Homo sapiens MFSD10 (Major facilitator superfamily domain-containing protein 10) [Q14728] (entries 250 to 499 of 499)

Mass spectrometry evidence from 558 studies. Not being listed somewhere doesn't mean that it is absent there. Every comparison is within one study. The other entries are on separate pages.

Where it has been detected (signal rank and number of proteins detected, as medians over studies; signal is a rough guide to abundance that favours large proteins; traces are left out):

- Caco-2 cells (Homo sapiens with Severe acute respiratory syndrome coronavirus 2)	no. 3100 of 5200 (1 study)
- OKF6/TERT1 cells	no. 2800 of 4100 (1 study)
- A549 cells	no. 3700 of 7400 (14 studies, middle half 3000 to 4300)
- KM12SM cells	no. 3500 of 6700 (1 study)
- heart left ventricle	no. 3600 of 6800 (2 studies, 2600 to 4600)
- cholangiocytes	no. 3800 of 7500 (1 study)
- iPSC-derived midbrain dopaminergic neurons	no. 3600 of 6800 (2 studies, 3200 to 4000)
- Kasumi-1 cells	no. 3100 of 5200 (2 studies, 2400 to 3900)
- SK-OV-3 cells	no. 3000 of 4800 (1 study)
- DLD-1 cells	no. 4100 of 8900 (3 studies, 2500 to 4200)
- liver metastasis	no. 3700 of 7000 (1 study)
- substantia nigra	no. 3200 of 5200 (1 study)
- glioma stem cells	no. 4100 of 8500 (2 studies, 3600 to 4600)
- Huh7 cells	no. 3800 of 7500 (8 studies, middle half 3300 to 4100)
- hepatocytes	no. 3200 of 5200 (1 study)
- proximal tubular epithelial cells	no. 3500 of 6400 (1 study)
- HaCaT cells	no. 4200 of 9000 (2 studies, 4100 to 4300)
- brain microvascular endothelial cells	no. 3300 of 5300 (3 studies, 3000 to 5200)
- lentoid bodies	no. 4200 of 8700 (1 study)
- WM239A cells	no. 3800 of 7200 (1 study)
- HCT116 cells	no. 3600 of 6500 (16 studies, middle half 2800 to 4100)
- EGI-1 cells	no. 3400 of 5800 (1 study)
- neural progenitor cells	no. 3600 of 6500 (2 studies, 3300 to 4000)
- NCI-H1568 cells	no. 3800 of 7200 (1 study)
- exocrine pancreas parenchyma	no. 3500 of 5900 (1 study)
- Burkitt lymphoma tumor	no. 3200 of 4900 (1 study)
- U251 cells	no. 3700 of 6600 (2 studies, 3600 to 3800)
- SaOS-2 cells	no. 3800 of 7000 (1 study)
- HepG2 cells	no. 4000 of 7800 (8 studies, middle half 2700 to 4500)
- Capan-2 cells	no. 3200 of 4900 (1 study)
- A549 cells (Homo sapiens with Influenza B virus)	no. 3400 of 5300 (1 study)
- foreskin fibroblasts	no. 4400 of 9000 (1 study)
- HEK293T cells	no. 4200 of 8100 (7 studies, 2200 to 6400)
- osteoblasts	no. 3900 of 7100 (1 study)
- SW480 cells	no. 4000 of 7400 (6 studies, 1800 to 4800)
- Huh7 cells (Homo sapiens with Severe acute respiratory syndrome coronavirus 2)	no. 4000 of 7600 (1 study)
- K562 cells	no. 3700 of 6400 (6 studies, 2100 to 5700)
- lung microvascular endothelial cells	no. 3200 of 4600 (1 study)
- RD cells	no. 4100 of 7700 (2 studies, 3300 to 5000)
- prostate cancer organoids	no. 3900 of 7100 (1 study)
- HAP1 cells	no. 4000 of 7100 (7 studies, 2800 to 6600)
- myocardium	no. 3700 of 6000 (1 study)
- brain organoids (Homo sapiens with Oropouche virus)	no. 3400 of 5200 (1 study)
- iPSC-derived astrocytes (Homo sapiens with JC polyomavirus)	no. 4100 of 7600 (1 study)
- NIH:OVCAR-3 cells	no. 3300 of 4900 (1 study)
- cortical organoids	no. 3300 of 4900 (1 study)
- osteosarcoma cells	no. 4000 of 7100 (1 study)
- colorectal cancer organoids	no. 3800 of 6300 (2 studies, 3500 to 4100)
- telencephalic organoids	no. 3700 of 5900 (1 study)
- 1BR3-hTERT cells	no. 4100 of 7400 (1 study)
- sperm	no. 4000 of 6800 (2 studies, 3300 to 4600)
- Mast97 cells	no. 4500 of 8700 (1 study)
- cerebral organoids	no. 3900 of 6500 (4 studies, 3100 to 5300)
- LS180 cells	no. 5100 of 11000 (1 study)
- Hep3B2.1-7 cells	no. 3900 of 6600 (1 study)
- pleura	no. 3600 of 5500 (1 study)
- CD4+CCR6- T cells	no. 3400 of 5000 (1 study)
- SET-2 cells	no. 3700 of 5900 (1 study)
- RCC4 cells	no. 3900 of 6300 (1 study)
- D283 Med cells	no. 4800 of 9600 (1 study)
- iPSC-derived retinal pigment epithelium	no. 4300 of 7600 (1 study)
- iPSC-derived cardiac cells	no. 4100 of 6800 (1 study)
- SW1990 cells	no. 4100 of 7000 (1 study)
- Merkel cell carcinoma xenograft tumor (Homo sapiens with Mus musculus)	no. 5100 of 11000 (1 study)
- iPSC-derived myoblasts	no. 3700 of 5700 (1 study)
- medulloblastoma	no. 4300 of 7700 (2 studies, 3500 to 5100)
- SKOV3-IP1 cells	no. 3900 of 6300 (1 study)
- iPSC-derived neural cells	no. 4500 of 8300 (1 study)
- UT-7 cells	no. 3800 of 5900 (1 study)
- colon organoids	no. 4300 of 7500 (1 study)
- hTERT RPE-1 cells	no. 4200 of 7100 (1 study)
- HEK293 cells	no. 4200 of 7200 (15 studies, middle half 3100 to 4600)
- Jurkat cells	no. 4400 of 7800 (2 studies, 4000 to 4800)
- white matter	no. 4200 of 6900 (1 study)
- A375R cells	no. 3800 of 5600 (1 study)
- mammary xenograft tumor (Homo sapiens with Mus musculus)	no. 4500 of 8100 (1 study)
- DKFZ-BT40 cells	no. 3800 of 5600 (1 study)
- prostate cancer cells	no. 4600 of 8400 (2 studies, 4100 to 5100)
- melanoma	no. 4300 of 7300 (3 studies, 3200 to 4800)
- AGS cells	no. 4100 of 6500 (2 studies, 3000 to 5200)
- Panc-1 cells	no. 4400 of 7500 (4 studies, 2400 to 5700)
- HEL92.1.7 cells	no. 3900 of 5800 (1 study)
- iPSC-derived neuronal cells	no. 4400 of 7600 (1 study)
- stem cell-derived cerebral organoids	no. 3800 of 5600 (1 study)
- AsPC-1 cells	no. 4200 of 6700 (1 study)
- MM.1S cells	no. 4200 of 6800 (3 studies, 2100 to 5800)
- SH-SY5Y cells	no. 4400 of 7500 (11 studies, middle half 3900 to 4700)
- colorectal tumor	no. 5100 of 10000 (1 study)
- SNU-C5 cells (Homo sapiens with Escherichia coli)	no. 4900 of 9100 (1 study)
- Ishikawa cells	no. 4300 of 6800 (1 study)
- SNU-C5 cells	no. 4600 of 8000 (1 study)
- 293T cells	no. 4500 of 7600 (1 study)
- trophectoderm-like cells	no. 4800 of 8600 (1 study)
- OCI-Ly1 cells	no. 4700 of 7900 (1 study)
- A549-ACE2 cells (Homo sapiens with Severe acute respiratory syndrome coronavirus 2)	no. 4200 of 6300 (1 study)
- 293T cells (Homo sapiens with Severe acute respiratory syndrome coronavirus 2)	no. 4600 of 7600 (1 study)
- SW620 cells	no. 4300 of 6800 (3 studies, 3400 to 4700)
- cervical squamous cell carcinoma cells	no. 4200 of 6300 (1 study)
- kidney tubulointerstitium	no. 4400 of 6800 (1 study)
- GP2d cells	no. 4200 of 6200 (1 study)
- LS174T cells	no. 4200 of 6000 (1 study)
- SK-MEL-28 cells	no. 5600 of 11000 (1 study)
- KYSE-270 cells	no. 4900 of 8300 (1 study)
- A-498 cells	no. 4600 of 7400 (1 study)
- ovarian clear cell carcinoma cells	no. 4200 of 6100 (1 study)
- MCF7 and T47D cells	no. 4700 of 7400 (1 study)
- A549-ACE2 cells	no. 4300 of 6300 (1 study)
- 22Rv1 cells	no. 4500 of 6700 (3 studies, 3800 to 4600)
- MEG-01 cells	no. 4700 of 7400 (1 study)
- glioblastoma cells	no. 4700 of 7200 (3 studies, 1100 to 6900)
- H460 cells	no. 4500 of 6500 (1 study)
- KCNR cells	no. 5200 of 8700 (1 study)
- BT-20 cells	no. 5000 of 8100 (1 study)
- cancer cell lines	no. 4600 of 6600 (1 study)
- JJN-3 cells	no. 5200 of 8400 (1 study)
- medulloblastoma tumor	no. 5200 of 8300 (1 study)
- MAST109 cells	no. 5400 of 8700 (1 study)
- EBC-1 cells	no. 4900 of 7100 (1 study)
- pancreatic neuroendocrine neoplasm	no. 4800 of 7000 (1 study)
- LM2 cells	no. 5100 of 7400 (1 study)
- HEK293 Flp-In cells	no. 5500 of 8400 (1 study)
- SK-N-BE(2) cells	no. 5200 of 7600 (1 study)
- BLM cells	no. 5300 of 7700 (1 study)
- LS1034 cells	no. 5400 of 7900 (1 study)
- MEL202 R625G-DEG cells	no. 5500 of 7900 (1 study)
- NALM-6 cells	no. 5700 of 8100 (1 study)
- prefrontal cortex	no. 5800 of 8500 (1 study)
- 1321N1 cells	no. 7100 of 11000 (1 study)

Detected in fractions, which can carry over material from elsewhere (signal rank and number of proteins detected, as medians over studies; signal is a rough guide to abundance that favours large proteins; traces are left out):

- NCI-H358 tumoroids, extracellular matrix extract	no. 420 of 2500 (1 study)
- foreskin fibroblasts, nucleus	no. 1000 of 4500 (1 study)
- engineered vascular tissue, soluble extract	no. 1500 of 8100 (1 study)
- foreskin fibroblasts, cytoplasm	no. 1300 of 5900 (1 study)
- engineered vascular tissue, ECM-enriched extract (guanidine)	no. 1700 of 7800 (1 study)
- HEK293 cells, mitochondria	no. 1600 of 7000 (2 studies, 1300 to 1900)
- cerebral cortex, microvessels	no. 1600 of 6100 (1 study)
- A549 cells, late endosomes (Homo sapiens with Influenza A virus)	no. 1900 of 7200 (1 study)

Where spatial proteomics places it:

- endoplasmic reticulum (UniProt gives nucleus and cell membrane)	Flp-In 293 cells, MRC-5 cells, fibroblasts, HEK293 cells, SGBS adipocytes, iNeurons
- plasma membrane	HCC827 cells, NCI-H322 cells

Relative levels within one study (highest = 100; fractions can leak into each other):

- HCC70 cells 100, BT-549 cells 75, LCC2 cells 67, MCF7 cells 62, down to HCC1937 cells 42
- SUM149PT cells 100, HCC1419 cells 97, T47D cells 89, BT-20 cells 71, down to HCC1143 cells 32
- Kupffer cells 100, hepatic stellate cells 80, liver sinusoidal endothelial cells 32, hepatocytes 3
- HL-60 cells 100, SKM-1 cells 89, EOL-1 cells 72, Mono-Mac-6 cells 67, down to KG-1 cells 4
- ALL-PO cells 100, TALL-104 cells 71, Kasumi-10 cells 70, COG-LL-394h cells 64, down to COG-LL-319h cells 15
- TT cells 100, SU.86.86 cells 58, KYSE-270 cells 21, COR-L24 cells 8
- fractions of trophectoderm stem cells: nanovesicles 100, whole 23
- stromal vascular fraction 100, adipocytes 50, white adipose tissue 43
- SNU-387 cells 100, Hep3B cells 93, Huh7 cells 85, HLF cells 72, down to HuH-1 cells 13
- Panc 10.05 cells 100, HPAC cells 93, SW1990 cells 40, AsPC-1 cells 40, down to MIA PaCa-2 cells 15
- fractions of neural stem cells: nucleus 100, whole 90, cytosol 49
- NOMO-1 cells 100, MOLM-16 cells 9, K562 cells 7
- fractions of HEK293T cells: SEC61b-positive ER membrane vesicles 100, microsomes 12, whole 5
- fractions of MDA-MB-231 cells: motile vesicles 100, large extracellular vesicles 67, blebbisomes 53, small extracellular vesicles 3

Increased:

- 6 Gy irradiation (48 h) vs untreated, in PBRM1 knockout cells — human 1BR3-hTERT immortalized fibroblasts — 1.5x (n=2)
- osteogenic induction for 14 days vs growth medium (day 0), mock control cells — human ASC/TERT1 adipose-derived mesenchymal stem cells carrying an empty vector — 9.2x (n=3)
- adipogenic differentiation (14 days) vs undifferentiated — human bone marrow-derived mesenchymal stromal cells expanded in culture — 1.8x (n=5)
- colon tumour vs non-tumour mucosa — extracellular vesicles isolated from the interstitium of human colon tissue — 1.8x (n=10)
- STM METTL3 inhibitor vs DMSO — cultured human cells — 1.3x (n=4)
- toxic epidermal necrolysis vs healthy skin — pan-cytokeratin-positive keratinocytes laser-microdissected from FFPE skin biopsies of people — 1.5x (n=5)
- Barrett's esophagus vs normal esophagus — esophageal biopsies from humans — 9.4x (n=5)
- doxycycline-induced EWSR1-FLI1 knockdown vs untreated — human EW-1 Ewing sarcoma cells with doxycycline-inducible EWSR1-FLI1 shRNA — 1.5x (n=3)
- doxycycline-induced EWSR1-FLI1 knockdown vs untreated — human EW-22 Ewing sarcoma cells with doxycycline-inducible EWSR1-FLI1 shRNA — 1.6x (n=3)
- neoplastic parenchyma vs histologically healthy acinar parenchyma — microdissected parenchymal regions of pancreas from pancreatic ductal adenocarcinoma patients — 2.1x (n=9)
- chronic heat stress 39 °C for 4 days vs 37 °C, wild type — human HEK293T cells — 1.8x (n=3)
- chronic heat stress 39 °C for 4 days vs 37 °C, Hsp90α knockout — human HEK293T cells — 2x (n=3)
- chronic heat stress 39 °C for 4 days vs 37 °C, Hsp90β knockout — human HEK293T cells — 1.9x (n=3)
- NDUFA8 knockout vs wild type — human HEK293T cells — 1.7x (n=3)
- miR-940 overexpression vs control pre-miR transfection — human HT-1080 fibrosarcoma cells — 1.7x (n=4)
- PHD2 and GSTP1 double knockout vs control — human HT29 colorectal cancer cells — 1.8x (n=3)
- ATG12 knockout vs wild type — human H9 embryonic stem cell-derived induced neurons at day 20 of differentiation — 1.3x (n=4)
- day 60 vs day 5 of maturation, cTnC D65A mutant — human iPSC-derived cardiomyocytes — 3.2x (n=3)
- day 4 of differentiation vs day 0 iPSCs — human Ff-I01 iPSCs differentiated into hepatocyte-like cells in 2D culture — 2.6x (n=2)
- day 7 of differentiation vs day 0 iPSCs — human Ff-I01 iPSCs differentiated into hepatocyte-like cells in 2D culture — 2.9x (n=3)
- day 9 of differentiation vs day 0 iPSCs — human Ff-I01 iPSCs differentiated into hepatocyte-like cells in 2D culture — 2.1x (n=3)
- day 11 of differentiation vs day 0 iPSCs — human Ff-I01 iPSCs differentiated into hepatocyte-like cells in 2D culture — 1.8x (n=3); this study has 3 more such comparisons
- imatinib-resistant ImR vs parental K562, both drug-free — human K562 chronic myeloid leukemia cells and their imatinib-resistant derivative ImR — 1.7x (n=4)
- 10 nM R1881 vs ethanol vehicle — human LNCaP cells grown in charcoal-stripped serum medium — 1.9x (n=3)
- compound T (48 h) vs DMSO — human LNCaP cells — 1.8x (n=3)
- day 15 of differentiation vs day 0, wild type — human LUHMES cells differentiated towards neurons in culture — 2.4x (n=3)
- long-term estrogen-deprived (LTED) vs parental, both serum-starved and unstimulated — human MCF7 breast cancer cells — 1.6x (n=3)
- long-term estrogen-deprived (LTED) cells in their own estrogen-free medium vs parental cells in normal medium — human MCF7 breast cancer cells — 3.5x (n=3)
- long-term estrogen deprivation vs parental regular medium — human MCF7 breast cancer cells — 2.8x (n=3)
- palbociclib (7 days) vs DMSO, in serum-containing medium — human MDA-MB-231 breast cancer cells — 1.9x (n=2)
- palbociclib (7 days) vs DMSO, serum-free medium for the last 24 h — human MDA-MB-231 breast cancer cells — 1.8x (n=3)
- pancreatic ductal adenocarcinoma vs normal — formalin-fixed paraffin-embedded pancreas tissue from people — 2.1x (n=9)
- day 59 duct-like organoids vs day 13 pancreatic progenitors — pancreatic cells differentiated in vitro from human embryonic stem cell line HUES8 — 1.5x (n=3)
- PC3 prostate cancer cells vs benign RWPE-1 cells, both in MEM — human PC3 prostate cancer cells vs human RWPE-1 benign prostate epithelial cells — 1.7x (n=3)
- day 3 vs day 0 of neuronal induction, 2D culture — human ReNcell neural stem cells differentiated into neurons — 1.4x (n=2)
- day 8 vs day 0 of neuronal induction, 2D culture — human ReNcell neural stem cells differentiated into neurons — 1.6x (n=2)
- day 18 vs day 0 of neuronal induction, 2D culture — human ReNcell neural stem cells differentiated into neurons — 1.5x (n=2)
- day 8 vs day 0 of neuronal induction, 3D culture — human ReNcell neural stem cells differentiated into neurons — 1.4x (n=2)
- retinoic acid (7 days) vs vehicle — human SH-SY5Y neuroblastoma cells — quantified only in RA 7 d (n=3)
- differentiated vs undifferentiated, wild type — human SH-SY5Y neuroblastoma cells — 1.5x (n=3)
- FT671 vs DMSO, undifferentiated — human SH-SY5Y neuroblastoma cells — 2.3x (n=3)
- retinoic acid in 10% FBS for 6 days vs undifferentiated — human SH-SY5Y neuroblastoma cells — 16x (n=3)
- DOT1L inhibitor plus EZH2 inhibitor vs DMSO — human SU-DHL-6 diffuse large B cell lymphoma cells — 1.6x (n=4)
- hypoxia vs normoxia, both at pH 7.4 — human SW1222 colorectal cancer cells — 2.1x (n=3)
- hypoxia vs normoxia, both at pH 6.4 — human SW1222 colorectal cancer cells — 1.9x (n=3)
- DON plus prostratin vs untreated — human U937 promonocytic cells — 1.4x (n=3)
- TA shRNA knockdown vs no knockdown, both with doxycycline for 9 days — human WaGa Merkel cell carcinoma cells — quantified only in TA knockdown (n=3)

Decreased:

- SARS-CoV-2 infection vs mock — primary human brain astrocytes cultured from healthy cortical tissue — 1.3x (n=3)
- HIV-1 and SARS-CoV-2 co-infection vs mock — primary human brain astrocytes cultured from healthy cortical tissue — 1.4x (n=3)
- BT-549 triple-negative breast cancer cells vs non-tumorigenic MCF-10A cells — human BT-549 breast cancer cells vs human MCF-10A breast epithelial cells — 2.2x (n=9)
- day 120 vs day 0 of differentiation — human cerebral organoids derived from stem cells — 1.4x (n=4)
- embryoid body differentiation vs undifferentiated stem cells — embryoid bodies differentiated from human HS980 embryonic stem cells vs human HS980 embryonic stem cells — 1.3x (n=3)
- day 4 vs day 0 of neuronal differentiation — H9 human embryonic stem cells differentiating into induced neurons by NGN2 induction — 1.8x (n=2)
- day 6 vs day 0 of neuronal differentiation — H9 human embryonic stem cells differentiating into induced neurons by NGN2 induction — 1.7x (n=2)
- day 8 vs day 0 of neuronal differentiation — H9 human embryonic stem cells differentiating into induced neurons by NGN2 induction — 1.4x (n=2)
- day 10 vs day 0 of neuronal differentiation — H9 human embryonic stem cells differentiating into induced neurons by NGN2 induction — 1.3x (n=2)
- iPSC 201B7 vs parental dermal fibroblasts — human induced pluripotent stem cells 201B7 vs human dermal fibroblasts HDF1388 in culture — 1.8x (n=3)
- day 3 of neuronal differentiation vs undifferentiated iPSCs — human KOLF2.1J iPSCs differentiated into neurons in culture — 1.6x (n=5)
- hepatocellular carcinoma vs intrahepatic cholangiocarcinoma on normal liver — fresh-frozen tumour tissue from patients with liver or bile duct cancers — 3.9x (n=6)
- LNCaP prostate cancer cells vs benign RWPE-1 cells, both in MEM — human LNCaP prostate cancer cells vs human RWPE-1 benign prostate epithelial cells — 1.8x (n=3)
- large cell neuroendocrine carcinoma vs adenocarcinoma — early-stage non-small cell lung cancer tumours — 1.4x (n=10)
- MDA-MB-231 triple-negative breast cancer cells vs non-tumorigenic MCF-10A cells — human MDA-MB-231 breast cancer cells vs human MCF-10A breast epithelial cells — 2.7x (n=9)
- CAF-induced MDSC vs immature dendritic cells — monocyte-derived myeloid cells from healthy human blood donors — 1.6x (n=3)
- IGF1 supplementation vs none, day 8 of differentiation — primary human myotubes differentiated in culture from skeletal muscle myoblasts in serum-free medium — 1.8x (n=4)
- IGF1 supplementation vs none, day 9 of differentiation — primary human myotubes differentiated in culture from skeletal muscle myoblasts in serum-free medium — 1.8x (n=4)
- IGF1 supplementation vs none, day 10 of differentiation — primary human myotubes differentiated in culture from skeletal muscle myoblasts in serum-free medium — 1.9x (n=4)
- 10 µM TCBPA vs DMSO (8 days) — in vitro differentiated human SGBS adipocytes — 1.8x (n=4)
- 3% FBS vs 10% FBS, both with retinoic acid for 6 days — human SH-SY5Y neuroblastoma cells — quantified only in high RA d6 (n=3)
- 500 nM decitabine vs untreated — human SKOV3-IP1 ovarian cancer cells — 2.2x (n=3)
- MZ1-resistant vs parental — human SUM159 breast cancer cells — 1.5x (n=4)
- temozolomide for 6 days vs untreated — human U251 glioblastoma cells under continuous temozolomide treatment — 2.2x (n=5)
- temozolomide for 10 days vs untreated — human U251 glioblastoma cells under continuous temozolomide treatment — 2x (n=5)
- reconditioning with whole blood vs decellularized — tissue-engineered human veins — 1.6x (n=15)

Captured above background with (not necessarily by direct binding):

- StcE E447D pull-down vs unenriched lysate — StcE E447D mucin pull-downs from human Capan-2 pancreatic cancer cell lysate vs human Capan-2 pancreatic cancer cell lysate — 12x (n=3)
- x-alk-IAA probe with UV vs DMSO vehicle — neutravidin pull-downs of clicked probe-labeled proteins from human epithelial cancer cells — 10x (n=4)
- x-alk-IAA probe with UV vs without UV — neutravidin pull-downs of clicked probe-labeled proteins from human epithelial cancer cells — 5.5x (n=4)
- CD47 pull-down vs control vector — anti-HA pull-downs from human glioblastoma cells — 2.1x (n=3)
- ZDHHC20(Y181G) vs wild-type ZDHHC20, both labelled with 18-Bz probe — probe-labelled, click-enriched proteins from human HEK293T cells overexpressing ZDHHC20 — quantified only in Y181G mutant (n=4)
- APH1A-miniTurbo pull-down vs GFP-miniTurbo, both DMSO — streptavidin pull-downs of miniTurbo proximity labelling in human KBM7 cells — 2.3x (n=3)
- Flag-UBL3 pull-down vs Flag empty vector — anti-FLAG pull-downs from human MDA-MB-231 cells — quantified only in Flag-UBL3 (n=3)
- Flag-UBL3 pull-down vs Flag-UBL3 C113/114A mutant pull-down — anti-FLAG pull-downs from human MDA-MB-231 cells — quantified only in Flag-UBL3 (n=3)
- STAT1-TurboID vs TurboID-GFP, both with IFN-α2 for 20 min — streptavidin pull-downs of biotinylated proteins from human MRC-5/hTERT lung fibroblasts expressing TurboID fusions — 18x (n=3)
- Ac4GalNAz-labelled pull-down vs vehicle (DMSO) pull-down — streptavidin pull-downs of newly synthesized extracellular matrix proteins from human NCI-H358 lung carcinoma cell tumoroids — quantified only in tumoroid Ac4GalNAz (n=4)
- NS4A BioID vs negative control — BioID proximity-labelled proteins from human T-REx HEK293 cells — 4.1x (n=4)

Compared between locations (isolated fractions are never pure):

- primary adipocytes vs stromal vascular fraction — Homo sapiens — 2x lower (n=7)
- immune-enriched vs tumor-enriched cellular neighborhood — archival FFPE triple-negative breast cancer tissue, laser-microdissected cellular neighborhoods — 1.9x higher (n=4)
- membrane/organelle fraction vs cytosol, resting cells — Homo sapiens CD4+ T cells — 2.8x higher (n=3)
- isolated cerebral vessels vs bulk cortical tissue — cortical brain tissue of healthy adult humans — 18x higher (n=4)
- cultured fibroblasts vs cultured keratinocytes — Homo sapiens — 3x lower (n=5)
- foreskin fibroblasts vs H9 embryonic stem cells — Homo sapiens — 1.5x lower (n=3)
- nuclear vs cytoplasmic fraction, mock-infected — Homo sapiens foreskin fibroblasts — 1.5x higher (n=3)
- hepatic stellate cells vs hepatocytes — Homo sapiens — 27x higher (n=3)
- KURAMOCHI vs CAOV3 cells — Homo sapiens — 2.4x lower (n=6)
- liver sinusoidal endothelial cells vs hepatocytes — Homo sapiens — 10x higher (n=3)
- MoVes vs small EVs — extracellular vesicles from human MDA-MB-231 breast cancer cells — 32x higher (n=3)
- nucleus vs cytosol — human neural stem cells — 2x higher (n=4)
- extruded nanovesicles vs whole cell lysate — Homo sapiens trophectoderm stem cells — 3.4x higher (n=5)
- whole adipose tissue vs stromal vascular fraction — Homo sapiens — 2.2x lower (n=7)